## Mus musculus Mapkapk2 – MAP kinase-activated protein kinase 2 [P49138]

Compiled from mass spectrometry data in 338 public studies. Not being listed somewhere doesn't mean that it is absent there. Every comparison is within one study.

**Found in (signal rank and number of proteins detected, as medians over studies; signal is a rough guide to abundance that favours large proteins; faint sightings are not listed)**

• bone marrow inflammatory monocytes | rank 760 of 6700 (1 study)
• bone marrow monocytes | rank 600 of 4100 (1 study)
• spinal cord macrophages | rank 950 of 8400 (1 study)
• preosteoclasts | rank 830 of 5600 (1 study)
• AML cells | rank 880 of 5600 (1 study)
• peritoneal macrophages | rank 980 of 6800 (1 study)
• cultured microglia | rank 1100 of 7000 (1 study)
• blood progenitor cells | rank 1200 of 8300 (1 study)
• E0771 cells | rank 1100 of 6000 (1 study)
• blood myeloid cells | rank 1100 of 6000 (1 study)
• dorsal root ganglion macrophages | rank 690 of 1900 (1 study)
• diaphragm | rank 1300 of 6100 (1 study)
• Hoxb8-derived macrophages | rank 1200 of 5100 (2 studies, 840 to 1600)
• hematopoietic progenitor cells | rank 1400 of 6600 (1 study)
• quadriceps muscle | rank 960 of 3100 (3 studies, 720 to 1600)
• lung neutrophils | rank 1100 of 4000 (2 studies, 670 to 1500)
• RAW264.7 cells | rank 1300 of 5300 (3 studies, 1100 to 1800)
• bone marrow-derived macrophages | rank 1400 of 6100 (9 studies, middle half 1300 to 1900)
• γδT17 cells | rank 1400 of 6100 (1 study)
• bone marrow | rank 1500 of 6200 (3 studies, 810 to 1700)
• Hoxb8 progenitor cells | rank 1300 of 4800 (1 study)
• Th2 cells | rank 1600 of 7100 (1 study)
• Hoxb8-derived neutrophils | rank 1200 of 3900 (1 study)
• posterior presomitic mesoderm | rank 1600 of 7400 (1 study)
• splenic red pulp macrophages | rank 1500 of 6400 (1 study)
• pancreatic cancer organoids | rank 1400 of 5100 (1 study)
• adipose tissue | rank 1600 of 6500 (1 study)
• bone marrow neutrophils | rank 1300 of 4000 (3 studies, 1200 to 1400)
• anterior presomitic mesoderm | rank 1700 of 7500 (1 study)
• immortalized bone marrow-derived macrophages | rank 1300 of 4400 (5 studies, 920 to 2300)
• bone marrow-derived dendritic cells | rank 1200 of 3200 (1 study)
• lung tumor | rank 1600 of 5500 (1 study)
• soleus muscle | rank 1400 of 4500 (4 studies, 1200 to 2000)
• J774A.1 cells | rank 1600 of 5900 (1 study)
• IMG microglial cells | rank 1900 of 7700 (2 studies)
• type II pneumocytes | rank 860 of 1600 (1 study)
• immortalized macrophages | rank 1300 of 3400 (2 studies, 900 to 1700)
• lymph node T cells | rank 1800 of 7000 (1 study)
• muscle | rank 1300 of 3500 (1 study)
• gastrocnemius muscle | rank 1400 of 3800 (4 studies, 1000 to 1500)
• Ba/F3 cells | rank 1600 of 5300 (2 studies, 1400 to 1800)
• somites | rank 2000 of 7500 (1 study)
• heart left ventricle | rank 1600 of 5000 (3 studies, 1600 to 1800)
• natural killer cells | rank 1600 of 4600 (2 studies, 1100 to 2100)
• cytotoxic T cells | rank 1900 of 6600 (5 studies, 1600 to 3100)
• MutuDC cells | rank 1900 of 6400 (1 study)
• marginal zone B cells | rank 1700 of 4900 (1 study)
• splenic marginal zone B cells | rank 1700 of 4900 (1 study)
• left atrium | rank 1800 of 5300 (2 studies, 1700 to 1900)
• BV-2 cells | rank 1900 of 6100 (4 studies, 1300 to 3300)
• tenocytes | rank 1900 of 6200 (1 study)
• skeletal muscle | rank 1500 of 3500 (12 studies, middle half 1200 to 1800)
• rectus femoris muscle | rank 1300 of 2700 (1 study)
• B16-F10 cells | rank 2200 of 7400 (1 study)
• right atrium | rank 1900 of 5500 (2 studies, 1600 to 2100)
• synovial fluid | rank 1100 of 2000 (1 study)
• B cells | rank 2000 of 6000 (3 studies, 1500 to 2300)
• blood basophils | rank 1600 of 3700 (1 study)
• left ventricle | rank 1800 of 4800 (5 studies, 1000 to 2000)
• heart | rank 1700 of 4300 (20 studies, middle half 1600 to 2400)
• spleen | rank 2200 of 7000 (10 studies, middle half 2000 to 2400)
• pericytes | rank 1900 of 5000 (1 study)
• B16 cells | rank 2000 of 5600 (1 study)
• preMegE bone marrow progenitors | rank 1800 of 4200 (1 study)
• right ventricle | rank 1900 of 4800 (4 studies, 800 to 1900)
• CD4+ T cells | rank 2300 of 7100 (6 studies, 1700 to 3800)
• epididymal white adipose tissue | rank 1900 of 4800 (3 studies, 830 to 2100)
• peritoneal exudate cells | rank 1900 of 4700 (1 study)
• lung | rank 2200 of 6300 (15 studies, middle half 1900 to 2900)
• embryo head | rank 2400 of 7400 (1 study)
• microglia | rank 2200 of 6100 (8 studies, middle half 2000 to 2700)
• extensor digitorum longus muscle | rank 1100 of 1600 (1 study)
• RAW264.7 cells (Mus musculus with Streptococcus suis) | rank 1500 of 2800 (1 study)
• cardiac endothelial cells | rank 1300 of 2100 (1 study)
• muscle-tendon junction | rank 1700 of 3400 (1 study)
• activated splenocytes | rank 2100 of 5000 (1 study)
• tibialis anterior muscle | rank 1300 of 2000 (1 study)
• podocytes | rank 2600 of 7400 (1 study)
• lung fibroblasts | rank 2500 of 7100 (1 study)
• bone marrow-derived macrophages (Mus musculus with Mycobacterium avium) | rank 1400 of 2100 (1 study)
• MIN6 cells | rank 2800 of 8300 (1 study)
• gonadal white adipocytes | rank 2700 of 7600 (1 study)
• calvarial osteoblasts | rank 2100 of 4800 (1 study)
• primary myoblasts | rank 2400 of 6000 (1 study)
• T cells | rank 2400 of 6100 (3 studies, 1900 to 3200)
• Th17 cells | rank 2400 of 6000 (1 study)
• peritoneal mast cells | rank 2100 of 4700 (1 study)
• head | rank 2400 of 5800 (1 study)
• cardiomyocytes | rank 2400 of 5800 (2 studies, 1100 to 3600)
• colon (Mus musculus with Citrobacter rodentium) | rank 2100 of 4700 (1 study)
• T-cell blasts | rank 2000 of 4100 (1 study)
• cerebrospinal fluid | rank 1700 of 2800 (1 study)
• thymus | rank 2800 of 7800 (3 studies, 2400 to 3600)
• activated T cells | rank 1500 of 2300 (1 study)
• fibroblasts | rank 2900 of 7900 (1 study)
• osteoclasts | rank 1900 of 3400 (1 study)
• bone marrow pro/pre-B cells | rank 2100 of 4200 (1 study)
• N9 microglia | rank 2600 of 6300 (1 study)
• spleen B cells | rank 2500 of 5900 (2 studies, 2300 to 2700)
• aorta | rank 2000 of 4000 (2 studies, 1900 to 2200)
• BMA3.1A7 cells | rank 2400 of 5500 (1 study)
• cardiac outflow tract | rank 2600 of 6200 (1 study)
• spinal cord stem cell cultures | rank 2900 of 7700 (1 study)
• NIH-3T3 cells | rank 2500 of 5700 (5 studies, 2100 to 3400)
• MH22a cells | rank 2600 of 6300 (1 study)
• leukemia stem cells | rank 2600 of 6100 (2 studies, 990 to 4200)
• subcutaneous adipose tissue | rank 3200 of 8700 (1 study)
• glomeruli | rank 3300 of 9700 (1 study)
• stomach | rank 3000 of 7700 (3 studies, 2600 to 3500)
• embryonic fibroblasts | rank 2700 of 6400 (16 studies, middle half 2100 to 3400)
• CD8+ T cells | rank 2800 of 6800 (9 studies, middle half 1700 to 3200)
• mIMCD3 cells | rank 2500 of 5400 (1 study)
• Hoxb8-FL cells | rank 1800 of 2600 (1 study)
• colon | rank 3200 of 8200 (4 studies, 2600 to 4100)
• naive CD4+ T cells | rank 2200 of 3800 (1 study)
• visceral adipose tissue | rank 2800 of 6400 (2 studies, 2700 to 2900)
• retinal progenitor cells | rank 2400 of 4700 (1 study)
• thoracic aorta | rank 3200 of 7900 (1 study)
• mesangial cells | rank 2100 of 3500 (1 study)
• tendon | rank 2200 of 3600 (1 study)
• spermatogonia | rank 2800 of 5900 (2 studies, 2800 to 2900)
• testis | rank 3100 of 7200 (5 studies, 2900 to 3400)
• ovary | rank 3100 of 6900 (2 studies, 3000 to 3100)
• glomerular endothelial cells | rank 2300 of 4000 (1 study)
• GT1-7 cells | rank 2300 of 3700 (1 study)
• distal colon | rank 2900 of 6000 (1 study)
• ML-1 cells | rank 3100 of 7000 (1 study)
• mast cells | rank 3100 of 6600 (1 study)
• kidney tubules | rank 3000 of 6100 (2 studies, 2800 to 3100)
• bEnd.3 cells | rank 2800 of 5300 (2 studies, 2300 to 3300)
• macrophages | rank 2800 of 5500 (2 studies, 2300 to 3300)
• kidney | rank 3000 of 6000 (15 studies, middle half 2600 to 3200)
• lung adenocarcinoma cells | rank 2900 of 5500 (1 study)
• liver | rank 3000 of 6000 (34 studies, middle half 2400 to 3400)
• femur | rank 3100 of 6200 (1 study)
• glomerulus | rank 3100 of 6200 (4 studies, 1900 to 5500)
• gonadal adipose tissue | rank 3200 of 6400 (1 study)
• lineage-negative bone marrow cells | rank 2500 of 4000 (1 study)
• proximal colon | rank 3100 of 5900 (1 study)
• spermatocytes | rank 3400 of 7000 (1 study)
• C2C12 myotubes | rank 2500 of 3600 (1 study)
• liver sinusoidal endothelial cells | rank 3300 of 6500 (1 study)
• alveolar type 2 cells | rank 2500 of 3700 (1 study)
• CLU177 cells | rank 2600 of 4100 (1 study)
• activated B cells | rank 3700 of 7800 (2 studies, 3400 to 3900)
• naive CD8+ T cells | rank 2900 of 4700 (2 studies, 2800 to 3000)
• subcutaneous white adipose tissue | rank 3200 of 5900 (2 studies, 3100 to 3300)
• preCFU-E bone marrow progenitors | rank 2800 of 4400 (1 study)
• brown adipose tissue | rank 3100 of 5300 (6 studies, 2300 to 3400)
• ileum | rank 3300 of 6100 (1 study)
• large intestine | rank 3700 of 7300 (1 study)
• Hepa 1-6 cells | rank 3400 of 6100 (2 studies, 2600 to 4100)
• intestine | rank 3800 of 7800 (2 studies, 3800 to 3900)
• C2C12 cells | rank 3400 of 6100 (2 studies, 2700 to 4100)
• LLC cells | rank 3200 of 5500 (1 study)
• colon epithelial cells | rank 3800 of 7700 (1 study)
• neocortex | rank 3200 of 5100 (1 study)
• liver endothelial cells | rank 2800 of 4100 (1 study)
• brain | rank 4300 of 9400 (3 studies, 4200 to 4900)
• iKras PDAC cells | rank 3200 of 5100 (1 study)
• cortical astrocytes | rank 3700 of 6500 (1 study)
• kidney glomerulus | rank 4300 of 8800 (1 study)
• liver-recruited macrophages | rank 3100 of 4600 (1 study)
• embryo | rank 3500 of 5700 (1 study)
• MEF cells | rank 3300 of 5100 (1 study)
• pancreatic epithelial cells | rank 3400 of 5400 (1 study)
• sciatic nerve | rank 4000 of 7000 (3 studies, 2800 to 4000)
• brain endothelial cells | rank 3800 of 6400 (2 studies, 3100 to 4500)
• small intestine | rank 3700 of 6000 (2 studies, 3500 to 3900)
• small cell lung cancer cells | rank 3600 of 5700 (1 study)
• hippocampal neurons | rank 4400 of 8000 (1 study)
• cerebral cortex | rank 4100 of 7000 (2 studies, 3800 to 4400)
• pancreatic cancer cells | rank 4100 of 7100 (1 study)
• hypothalamus | rank 3800 of 6000 (1 study)
• neuroblastoma tumor | rank 4600 of 8200 (2 studies, 2700 to 6400)
• retina | rank 4300 of 7300 (1 study)
• hippocampus | rank 4200 of 6800 (5 studies, 2900 to 4500)
• forearm bone | rank 4100 of 6400 (1 study)
• cortex | rank 4200 of 6700 (1 study)
• pelvis | rank 4000 of 6100 (1 study)
• pancreatic islets | rank 4700 of 8500 (2 studies, 4100 to 5300)
• thalamus | rank 4900 of 8800 (1 study)
• forebrain | rank 4600 of 7600 (1 study)
• muscle stem cells | rank 4400 of 6900 (1 study)
• embryonic stem cells | rank 4300 of 6400 (3 studies, 2600 to 4600)
• pancreas | rank 4700 of 7400 (2 studies, 4500 to 4900)
• dorsal root ganglion | rank 5500 of 8800 (2 studies, 5300 to 5600)
• hepatoma cells | rank 5600 of 8600 (1 study)

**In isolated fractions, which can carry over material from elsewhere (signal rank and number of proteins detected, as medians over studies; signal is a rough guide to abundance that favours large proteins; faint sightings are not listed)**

• bone marrow, cytoplasm | rank 860 of 7300 (1 study)
• gastrocnemius muscle, soluble fraction | rank 900 of 4300 (1 study)
• liver, extracellular matrix | rank 770 of 2800 (1 study)
• heart left ventricle, soluble fraction | rank 1100 of 5500 (1 study)
• lung, nuclear extract | rank 2100 of 7400 (1 study)
• bone marrow, membranes | rank 2400 of 8500 (1 study)

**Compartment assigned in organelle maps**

• cytoplasm | liver

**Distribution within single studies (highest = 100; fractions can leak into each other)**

• cultured microglia 100, BV-2 cells 45, microglia 39
• kidney 100, liver 90, brain 41
• bone marrow 100, spleen 81, skeletal muscle 65, lung 65, down to brain 21
• sciatic nerve 100, paw skin 49, dorsal root ganglion 31, dorsal spinal cord 17
• fractions of neural stem cells: cytosol 100, whole 53, nucleus 13

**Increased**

• splenic follicular B cells from mice, sorted and activated in culture with anti-IgM and IL-4 for 24 h; Myc knockout vs control: 1.9x (n=3)
• interscapular brown adipose tissue of mice; high-fat diet vs normal chow diet: 1.3x (n=4)
• CD8 T cells from spleen of mice; Ant2 knockout vs wild type: quantified only in Ant2 knockout (n=5)
• mouse embryonic stem cell-derived gastruloids; 120 h vs 0 h: 1.8x (n=3)
• immortalized bone-marrow-derived macrophages from mice; extracellular Kdo2-lipid A (1 ng/mL, 24 h) vs untreated: 1.7x (n=3)
• immortalized bone-marrow-derived macrophages from mice; transfected Kdo2-lipid A (1 ng/mL, 24 h) vs untreated: 1.6x (n=3)
• immortalized bone-marrow-derived macrophages from mice; Pam3CSK4 priming then transfected Kdo2-lipid A vs untreated: 1.6x (n=3)
• immortalized mouse macrophages with CRISPR MARCKS knockout; LPS (6 h) vs untreated, in MARCKS knockout cells: 2.1x (n=3)
• immortalized mouse macrophages with CRISPR MARCKS knockout; LPS (24 h) vs untreated, in MARCKS knockout cells: 1.8x (n=3)
• cytoplasmic fraction of livers from 3-month-old C57BL/6 mice; hepatocyte-specific Atg7 knockout vs control: 1.9x
• quiescent primary lung fibroblasts from mice, grown to confluence in culture; 32 °C vs 37 °C, both in 350 mOsm/l medium: 1.3x (n=2)
• mouse macrophages in culture; Neisseria OMVs (50 µg/mL, 24 h) vs PBS: 1.8x (n=3)
• pancreas of mice; cerulein-induced acute pancreatitis vs sham: 1.7x (n=6)
• pancreatic islets of female mice; beta-cell Vps41 knockout vs floxed control: 1.5x (n=3)

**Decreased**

• splenic B cells from Cd23-cre mice activated for 24 h on CD40L-expressing feeder cells with IL-4; Eif4a1 knockout vs wild type: 1.7x (n=3)
• primary B cells from mouse lymph nodes; activated vs naive: 1.7x (n=3)
• splenic CD23+ B cells from mice, purified and stimulated in vitro; TLR9 ligand added vs none, in wild-type B cells stimulated with anti-IgM and anti-CD40: 1.6x (n=4)
• splenic CD23+ B cells from mice, purified and stimulated in vitro; TLR9 ligand added vs none, in Rock1 knockout B cells stimulated with anti-IgM and anti-CD40: 1.7x (n=4)
• mouse embryonic fibroblasts with non-phosphorylatable eIF2α (S51A, A/A); 200 nM halofuginone (5 h) vs untreated, in eIF2α A/A cells: 1.6x (n=2)
• immortalized mouse embryonic fibroblasts; Clpp knockout plus Lonp1 knockdown vs control: quantified only in control (n=3)
• immortalized mouse embryonic fibroblasts; Lonp1 siRNA knockdown vs non-targeting siRNA, both in Clpp knockout cells: quantified only in CLPP KO (n=3)
• gastrocnemius muscle of adult male mice; COX10 knockout vs wild type: 1.8x (n=3)
• heart tissue of mice; heterozygous Chchd10 mutant knock-in vs wild type: 1.5x (n=4)
• hearts of mice; AAV wild-type Rbm20 vs PBS, in wild-type mice: 1.3x (n=4)
• immortalized bone-marrow-derived macrophages from mice; extracellular lipid IVa vs extracellular Kdo2-lipid A (1 ng/mL, 24 h): 1.6x (n=3)
• intestinal epithelial cells isolated from the colon of mice; wild-type Citrobacter rodentium infection vs uninfected: 1.3x (n=2)
• mouse embryonic fibroblast (MEF) cells; osmotic stress (sucrose 450 mosm/L, 24 h) vs control medium, both Bpgm knockdown: 2.3x (n=5)
• neocortex lysate of CD-1 mice; E15.5 vs E14: 1.8x (n=3)
• cultured NG2-positive pericytes from mouse skin; siRNA knockdown vs negative control siRNA: 1.6x (n=3)
• sorted male germ cells from mouse testis; zygotene vs leptotene spermatocytes: 1.8x (n=3)

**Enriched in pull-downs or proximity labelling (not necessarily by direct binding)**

• streptavidin pull-downs from prostate of mice; Avi-PLEKHS1 pull-down vs untagged control pull-down, Pten wild type: 2.5x (n=2)

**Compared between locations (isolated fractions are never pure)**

• Mus musculus; kidney vs brain: 2.4x higher (n=2)
• Mus musculus nuclear extract; kidney vs liver, ZT4: 1.7x higher (n=3)
• Mus musculus; liver vs brain: 2.2x higher (n=2)
• Mus musculus nuclear extract; lung vs liver, ZT7: 1.7x higher (n=3)
• mouse neural stem cells; nucleus vs cytosol: 5.5x lower (n=4)
• Mus musculus; preCFU-E vs preMegE, both wild type: 2.8x lower (n=3)
• Mus musculus T-cell blasts; exosomes vs parental cell lysate: 2.4x lower (n=3)
• Mus musculus; thymus vs spleen: 1.8x lower (n=3)

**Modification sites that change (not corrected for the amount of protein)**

• S16 phosphorylation (P49138): mouse Ba/F3 pro-B cells expressing JAK2; JAK2 V617F vs wild-type JAK2, both untreated: 3.1x higher (n=4)
• S5 phosphorylation (P49138): mouse Ba/F3 pro-B cells expressing JAK2; JAK2 V617F vs wild-type JAK2, both untreated: 3.7x higher (n=4)